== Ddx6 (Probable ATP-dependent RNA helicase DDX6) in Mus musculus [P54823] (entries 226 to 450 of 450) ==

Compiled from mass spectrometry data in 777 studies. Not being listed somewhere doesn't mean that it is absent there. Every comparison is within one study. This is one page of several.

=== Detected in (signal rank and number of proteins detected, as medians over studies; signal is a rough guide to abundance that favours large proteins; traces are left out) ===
RAW264.7 cells — rank 1200 of 3800 (6 studies, 780 to 1400)
calvaria — rank 1300 of 4600 (1 study)
splenic red pulp macrophages — rank 1500 of 6400 (1 study)
reticulocytes — rank 860 of 2000 (1 study)
hepatoma cells — rank 1800 of 8600 (1 study)
gonadal adipose tissue — rank 1600 of 6400 (1 study)
aortic root — rank 960 of 2400 (1 study)
muscle — rank 1200 of 3500 (2 studies, 1100 to 1200)
thalamus — rank 1800 of 8800 (1 study)
forearm bone — rank 1600 of 6400 (1 study)
prefrontal cortex — rank 1500 of 5600 (4 studies, 1000 to 2100)
striatum — rank 1400 of 5400 (8 studies, middle half 1200 to 1700)
C2C12 myoblasts — rank 820 of 1700 (1 study)
flexor digitorum brevis muscle — rank 810 of 1700 (1 study)
granulosa cells — rank 1100 of 3200 (1 study)
E0771 cells — rank 1600 of 6000 (1 study)
hippocampus — rank 1300 of 4400 (39 studies, middle half 1100 to 1600)
back skin — rank 1200 of 3600 (1 study)
corpus callosum — rank 1500 of 5100 (2 studies, 1400 to 1500)
brainstem — rank 1400 of 5000 (2 studies, 1100 to 1800)
pulmonary artery smooth muscle cells — rank 970 of 2200 (1 study)
liver-recruited macrophages — rank 1400 of 4600 (1 study)
small intestine epithelium — rank 1300 of 4200 (2 studies, 1200 to 1500)
Pfa1 embryonic fibroblasts — rank 900 of 1900 (1 study)
hippocampal CA pyramidal cell layer — rank 1300 of 3800 (1 study)
colon (Mus musculus with Citrobacter rodentium) — rank 1400 of 4700 (1 study)
brown adipose tissue — rank 1400 of 4700 (8 studies, middle half 1300 to 1700)
intestinal epithelial cells — rank 1800 of 7300 (1 study)
heart left ventricle — rank 1400 of 4200 (5 studies, 1000 to 1700)
kidney — rank 1500 of 5100 (26 studies, middle half 1200 to 1700)
bone marrow-derived dendritic cells — rank 1100 of 2900 (2 studies, 700 to 1600)
hypothalamus — rank 1600 of 6000 (7 studies, 700 to 2600)
macrophages — rank 1600 of 5500 (2 studies, 1200 to 1900)
submandibular gland — rank 1300 of 3900 (1 study)
right ventricle — rank 1500 of 4900 (3 studies, 1000 to 2500)
colon — rank 1300 of 3400 (11 studies, middle half 1000 to 1400)
hepatocytes — rank 1800 of 6600 (3 studies, 1200 to 2400)
olfactory bulb — rank 1500 of 4800 (2 studies, 1400 to 1600)
intestine — rank 1900 of 7600 (3 studies, 1900 to 2400)
extensor digitorum longus muscle — rank 1300 of 3400 (2 studies, 770 to 1800)
rod photoreceptors — rank 720 of 1100 (1 study)
frontal cortex — rank 1600 of 5400 (2 studies, 1400 to 1800)
liver — rank 1500 of 4800 (84 studies, middle half 1300 to 1800)
diaphragm — rank 1700 of 6100 (1 study)
mast cells — rank 1800 of 6600 (1 study)
subcutaneous adipose tissue — rank 1800 of 6200 (2 studies, 1500 to 2100)
GT1-7 cells — rank 1400 of 3700 (1 study)
pelvis — rank 1800 of 6100 (1 study)
kidney (Mus musculus with Mouse kidney parvovirus) — rank 1000 of 2100 (1 study)
colon crypt stem cells — rank 920 of 1600 (1 study)
RIL-175 cells — rank 1000 of 1900 (1 study)
sublingual gland — rank 1400 of 3900 (1 study)
skeletal muscle — rank 1400 of 3600 (13 studies, middle half 1200 to 1600)
cortex — rank 1500 of 4200 (3 studies, 1000 to 2000)
primary hepatocytes — rank 1700 of 4900 (2 studies, 1200 to 2100)
gastrocnemius muscle — rank 1500 of 3800 (4 studies, 1100 to 1600)
kidney tubules — rank 1900 of 6100 (2 studies, 1700 to 2000)
aorta — rank 1600 of 4400 (3 studies, 1500 to 1700)
spinal cord — rank 1400 of 3400 (4 studies, 1200 to 2000)
colon absorptive progenitor cells — rank 980 of 1600 (1 study)
femur — rank 1900 of 6200 (1 study)
suprachiasmatic nucleus — rank 960 of 1500 (1 study)
cortical projection neurons — rank 940 of 1400 (1 study)
hematopoietic stem cells — rank 970 of 1500 (3 studies, 730 to 980)
cortical GFP-negative cells — rank 1600 of 3900 (2 studies, 1300 to 1800)
quadriceps muscle — rank 1400 of 3100 (3 studies, 1100 to 1800)
brain endothelial cells — rank 1700 of 4300 (5 studies, 1400 to 1900)
mixed forebrain culture — rank 1500 of 3300 (1 study)
heart — rank 1700 of 4400 (23 studies, middle half 1400 to 2100)
lacrimal gland — rank 980 of 1500 (1 study)
subcutaneous white adipose tissue — rank 2000 of 6100 (3 studies, 1700 to 2600)
visceral adipose tissue — rank 2100 of 6400 (2 studies, 1600 to 2600)
LSK hematopoietic stem and progenitor cells — rank 1000 of 1500 (1 study)
monocytic MDSCs — rank 1100 of 1900 (1 study)
tibialis anterior muscle — rank 1300 of 2400 (2 studies, 1200 to 1400)
type II pneumocytes — rank 1100 of 1600 (1 study)
aortic arch — rank 1100 of 1700 (1 study)
cecal submucosal edema — rank 1200 of 2100 (1 study)
adipose tissue — rank 2200 of 6500 (1 study)
left ventricle — rank 1900 of 4900 (4 studies, 1100 to 2400)
ventral tegmental area — rank 1600 of 3200 (1 study)
bone marrow-derived macrophages (Mus musculus with Mycobacterium avium) — rank 1300 of 2100 (1 study)
triceps brachii muscle — rank 1300 of 2000 (1 study)
saliva — rank 1500 of 2700 (1 study)
prostate — rank 1600 of 3100 (2 studies, 1500 to 1600)
hippocampal slice culture — rank 1200 of 1800 (1 study)
muscle-tendon junction — rank 1700 of 3400 (1 study)
tendon — rank 1800 of 3600 (1 study)
blood basophils — rank 1800 of 3700 (1 study)
epididymal white adipose tissue — rank 2200 of 5500 (4 studies, 1600 to 2600)
synovial fluid — rank 1300 of 2000 (1 study)
bone marrow-derived dendritic cells (Mus musculus with Murine coronavirus) — rank 1500 of 2600 (1 study)
circle of Willis — rank 2100 of 4000 (1 study)
heart infarct border zone — rank 1800 of 2900 (1 study)
dentate gyrus — rank 2000 of 3800 (2 studies, 1800 to 2300)
induced regulatory T cells — rank 2000 of 3800 (1 study)
sperm — rank 2600 of 4600 (2 studies, 2200 to 2900)

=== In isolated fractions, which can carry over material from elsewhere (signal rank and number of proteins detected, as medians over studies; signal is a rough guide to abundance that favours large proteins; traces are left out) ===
C2C12 cells, cytoplasm — rank 340 of 6900 (1 study)
J774 macrophages, light membranes — rank 240 of 3100 (1 study)
C2C12 cells, nucleus — rank 360 of 5800 (1 study)
bone marrow, cytoplasm — rank 430 of 7300 (1 study)
liver, extracellular matrix — rank 270 of 2800 (1 study)
striatum, synaptic membranes — rank 280 of 3000 (1 study)
embryonic fibroblasts, chromatin gradient fraction 4 — rank 230 of 1900 (1 study)
frontal cortex, synaptosomes — rank 290 of 3000 (1 study)
neocortex, polysomes — rank 260 of 2000 (1 study)
mesothelial cells, cytosol — rank 410 of 4200 (1 study)
retina photoreceptor segments, photoreceptor segments — rank 360 of 3000 (1 study)
bone marrow, membranes — rank 670 of 8500 (1 study)
small intestinal epithelial cells, cytosol — rank 510 of 4900 (1 study)
pachytene/diplotene/diakinesis spermatocytes, chromatin — rank 350 of 2000 (1 study)
mesothelial cells, membranes — rank 600 of 6000 (1 study)
pluripotent stem cells, chromatin — rank 580 of 5600 (1 study)
brain microvessels, microvascular fragments — rank 770 of 9100 (1 study)
leptotene/zygotene spermatocytes, chromatin — rank 330 of 1700 (1 study)
RAW264.7 cells, phagosomes — rank 430 of 2800 (1 study)
neocortex, 80S ribosomes — rank 390 of 2200 (1 study)
prefrontal cortex, synaptic membranes — rank 460 of 3100 (1 study)
embryonic stem cells, nucleus — rank 620 of 5400 (2 studies, 580 to 660)
bone marrow neutrophils, neutrophil extracellular traps (Mus musculus with SFTS virus) — rank 580 of 4200 (1 study)
retina outer nuclear layer, outer nuclear layer — rank 510 of 3200 (1 study)
retina, membranes — rank 590 of 4200 (1 study)
embryonic stem cells, acid-extracted histones — rank 310 of 1200 (1 study)
bone marrow neutrophils, neutrophil extracellular traps — rank 620 of 4600 (1 study)
SCLC cells, extracellular vesicles — rank 440 of 2300 (1 study)
embryonic stem cells, cytosol — rank 560 of 3300 (1 study)
hippocampus, synaptic membranes — rank 540 of 2900 (1 study)
small intestinal epithelial cells, membranes — rank 810 of 6400 (1 study)
embryonic fibroblasts, membranes — rank 640 of 3700 (1 study)
embryonic stem cells, nuclear extract — rank 560 of 2700 (1 study)
B16-F10 cells, protein aggregates — rank 400 of 1400 (1 study)
cortical neuron soma, soma — rank 850 of 5800 (1 study)
hepatic stellate cells, cytosol — rank 640 of 3100 (1 study)
cerebellum, synaptic membranes — rank 650 of 3000 (1 study)
embryonic stem cells, chromatin — rank 740 of 3900 (4 studies, 430 to 1000)
pancreas, soluble fraction — rank 780 of 4000 (1 study)
MC38 cells, culture medium — rank 520 of 1800 (1 study)
MH-S cells, extracellular vesicles — rank 820 of 4300 (1 study)
cerebral cortex, cytosol — rank 1200 of 8200 (1 study)
pancreatic cancer cells, culture medium — rank 690 of 2800 (1 study)
gastrocnemius muscle, soluble fraction — rank 870 of 4300 (1 study)
cortical neurons, membranes — rank 580 of 1900 (1 study)
iKras PDAC cells, RNA-bound proteins (OOPS interface) — rank 680 of 2600 (1 study)
inferior colliculus, synaptosome-enriched P2 fraction — rank 920 of 4700 (1 study)
liver, post-nuclear supernatant — rank 840 of 3800 (1 study)
astrocytes, culture medium — rank 790 of 3400 (1 study)
induced regulatory T cells, cell surface — rank 670 of 2400 (1 study)
cortical cultures, culture medium — rank 720 of 2500 (1 study)
cortical cultures, culture medium (Mus musculus with Human alphaherpesvirus 1) — rank 750 of 2600 (1 study)
hippocampus, cytosol — rank 1300 of 7800 (1 study)
brain, membranes — rank 960 of 3900 (3 studies, 870 to 1000)
heart left ventricle, soluble fraction — rank 950 of 3800 (1 study)
brain, nucleus — rank 850 of 3100 (1 study)
lung, nuclear extract — rank 1400 of 7400 (1 study)
striatum, synaptosomes — rank 1400 of 7800 (1 study)
liver, cytoplasm — rank 1300 of 6600 (1 study)
primary myoblasts, cytoplasm — rank 1000 of 3800 (1 study)
T-cell blasts, exosomes — rank 970 of 3500 (1 study)
brain endothelial cells, extracellular vesicles — rank 1200 of 4900 (1 study)
heart, membranes — rank 1200 of 4900 (1 study)
stem cells, chromatin — rank 1300 of 4600 (1 study)
hippocampus, synaptosomes — rank 1500 of 5600 (2 studies, 900 to 2100)
cerebral cortex, synaptoneurosomes — rank 1900 of 8600 (1 study)
gonadal white adipocytes, culture medium — rank 1700 of 6900 (1 study)
cerebral cortex, synaptosomes — rank 2000 of 8100 (1 study)
liver, nuclear extract — rank 1800 of 6500 (1 study)

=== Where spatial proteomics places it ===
60s ribosomal subunit — E14TG2a cells
60S ribosome — E14TG2a cells

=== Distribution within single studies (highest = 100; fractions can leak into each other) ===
germinal vesicle oocytes 100, metaphase II oocytes 92, 1-cell embryo 81, 2-cell embryo 10, down to morula 4
thymus 100, spleen 47, kidney 3, lung 2
MII oocytes 100, late 1-cell embryo 67, late 2-cell embryo 24, 8-cell embryo 22, down to morula 18
bone marrow 100, spleen 86, brain 78, stomach 69, down to heart 35
paw skin 100, dorsal root ganglion 91, sciatic nerve 36, dorsal spinal cord 35
fractions of neural stem cells: cytosol 100, whole 67, nucleus 33
fractions of 4T1 cells: large extracellular vesicles 100, 2800 g pellet 89, blebbisomes 82, small extracellular vesicles 76, down to motile vesicles 21

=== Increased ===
LPS (24 h) vs untreated, wild type, in bone marrow-derived macrophages from mice: 3.9× (n=3)
LPS (48 h) vs untreated, wild type, in bone marrow-derived macrophages from mice: 3.5× (n=3)
Fa2h knockout vs wild type, at 13 months of age, in myelin purified from brains of mice: 1.3× (n=3)
Rbm20 R636Q knock-in vs wild type, in NP-40 soluble fraction of left ventricles of 14-17 week old mice: 1.4× (n=6)
Foxn1 overexpression vs GFP control, both in normoxia, in cultured mouse keratinocytes co-cultured with dermal fibroblasts: 1.8×
Foxn1 overexpression vs GFP control, both in hypoxia, in cultured mouse keratinocytes co-cultured with dermal fibroblasts: 2.1×
unilateral ureteral obstruction vs sham operation, in kidney of adult mice: 2.8× (n=5)
CpG vs mock, in MutuDC dendritic cell line from mouse: 1.5× (n=3)
Ube2h conditional knockout vs wild type, in sorted blood reticulocytes of mice: 2.3× (n=3)
Ube2h conditional knockout (Vav1-Cre) vs wild type, in sorted blood reticulocytes of mice: 2.2× (n=3)
Maea conditional knockout (Vav1-Cre) vs wild type, in sorted blood reticulocytes of mice: 3.2× (n=2)
smooth muscle-specific LRP1 knockout vs wild type, in superior mesenteric artery of 14-week-old mice: 2× (n=4)

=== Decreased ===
2-cell vs 1-cell embryo, in mouse oocytes and pre-implantation embryos, zona pellucida removed: 8× (n=2)
low-quality vs standard-quality feeder layer, medium at 16 h, in conditioned medium of lethally irradiated mouse 3T3-J2 fibroblast feeder cells: 3.5× (n=3)
blastocyst vs full-grown oocyte, in blastocysts from C57BL/6J female x PWK/PhJ male mice, cultured in vitro from 8-cell embryos vs full-grown oocytes of C57BL/6J female mice: 9.8× (n=2)
mTOR inhibitor (5 days) vs normal E4.5, in single pre-implantation mouse embryos: 1.6× (n=4)
CYLD-deficient vs wild-type, day 3 of reprogramming, in mouse embryonic fibroblasts and early iPSC colonies during reprogramming with Yamanaka factors: 1.5× (n=3)
CYLD-deficient vs wild-type, day 4 of reprogramming, in mouse embryonic fibroblasts and early iPSC colonies during reprogramming with Yamanaka factors: 1.5× (n=3)
Clpp knockout plus Lonp1 knockdown vs control, in immortalized mouse embryonic fibroblasts: 1.6× (n=3)
late 2-cell embryo vs late 1-cell embryo, in mouse oocytes and preimplantation embryos: 2.8× (n=3)
4F mini-oocytes (day 21) vs in vivo fully grown oocytes, in oocyte-like cells (mini-oocytes) induced in culture from mouse embryonic stem cells vs fully grown oocytes collected from ovaries of mice: 1.8× (n=3)
8F mini-oocytes (day 21) vs in vivo fully grown oocytes, in oocyte-like cells (mini-oocytes) induced in culture from mouse embryonic stem cells vs fully grown oocytes collected from ovaries of mice: 2× (n=3)
hormone pellet (8 weeks) vs untreated, in prostate tissue of mice: 1.8× (n=7)

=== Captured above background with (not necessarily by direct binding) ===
Myc-BirA*-TRIM9 deltaRING pull-down vs Myc-BirA* alone, in streptavidin pull-downs of biotinylated proteins from cultured mouse embryonic cortical neurons: 2.6× (n=2)
Myc-BirA*-TRIM67 deltaRING pull-down vs Myc-BirA* alone, in streptavidin pull-downs of biotinylated proteins from cultured mouse embryonic cortical neurons: 2.3× (n=2)
BirA*-Roquin-1 pull-down vs BirA* alone, in streptavidin pull-downs of BirA*-fusion proximity labeling in mouse embryonic fibroblasts (MEFs): 24× (n=4)
FLAG-Eif4a2 isoform 1 pull-down vs empty FLAG vector, in anti-FLAG pull-downs from Eif4a2-knockout mouse embryonic stem cells: 50× (n=3)
anti-ARID1A pull-down vs rabbit IgG control, in anti-ARID1A pull-downs from mouse embryonic stem cells vs anti-rabbit IgG pull-downs from mouse embryonic stem cells: 4.5× (n=3)
EU-labelled vs no-EU control, 0 h of NANOG degradation, in EU-RNA click-chemistry pull-downs from mouse embryonic stem cells: quantified only in EU 0 h (n=3)
EU-labelled vs no-EU control, 2 h of NANOG degradation, in EU-RNA click-chemistry pull-downs from mouse embryonic stem cells: quantified only in EU 2 h (n=3)
EU-labelled vs no-EU control, 6 h of NANOG degradation, in EU-RNA click-chemistry pull-downs from mouse embryonic stem cells: quantified only in EU 6 h (n=3)
BMAL1 pull-down vs IgG control, ZT4, in chromatin immunoprecipitates from formaldehyde-crosslinked lung of C57BL/6N mice: 4.1× (n=3)
double-stranded ISD vs single-stranded ISD DNA, in nucleic acid affinity pull-downs from lysates of mouse RAW 264.7 macrophages: quantified only in dsISD DNA (n=4)
TurboID-TTP pull-down vs TurboID alone, both after LPS for 4 h, in streptavidin pull-downs of biotinylated proteins from mouse RAW264.7 macrophage cells expressing TurboID: 2.2× (n=3)
CD5 pull-down from wild-type vs Cd5-knockout thymocytes, both pervanadate-treated, in anti-CD5 pull-downs from mouse thymocytes: 2.4× (n=8)

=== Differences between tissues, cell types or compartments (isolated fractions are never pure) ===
MoVes vs small EVs, in extracellular vesicles from mouse 4T1 breast cancer cells: 3.2× lower (n=3)
MoVes vs large EVs, in extracellular vesicles from mouse 4T1 breast cancer cells: 5.2× lower (n=3)
cerebellum vs frontal cortex, in Mus musculus: 1.6× higher (n=8)
dorsal spinal cord vs dorsal root ganglia, in Mus musculus: 2.6× lower (n=6)
kidney vs brain, in Mus musculus: 1.4× lower (n=2)
nucleus vs whole cell input, in mouse neural stem cells: 2× lower (n=4)
nucleus vs cytosol, in mouse neural stem cells: 3.1× lower (n=4)
outer nuclear layer vs photoreceptor segments, in control mice, in Mus musculus: 1.7× lower (n=6)
TIS vs parental cell lysate, in Mus musculus T-cell blasts: 5.9× lower (n=3)
exosomes vs parental cell lysate, in Mus musculus T-cell blasts: 16× lower (n=3)
TIS vs parental cell lysate, in Mus musculus T-cell blasts: 3.9× lower (n=3)
exosomes vs parental cell lysate, in Mus musculus T-cell blasts: 2× lower (n=3)
thymus vs spleen, in Mus musculus: 1.9× higher (n=3)

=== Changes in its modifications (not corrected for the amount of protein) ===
S92 phosphorylation (P54823): high KCl (56 mM, 5 min) vs low KCl (5.6 mM, 5 min), in cultured hippocampal neurons from mouse embryos (DIV21): 1.7× lower (n=4)
Y473 phosphotyrosine (P54823): Fgfr2 lacking exon 18 vs full-length Fgfr2, in mouse NMuMG mammary epithelial cells stably expressing the indicated construct: 2.1× higher (n=3)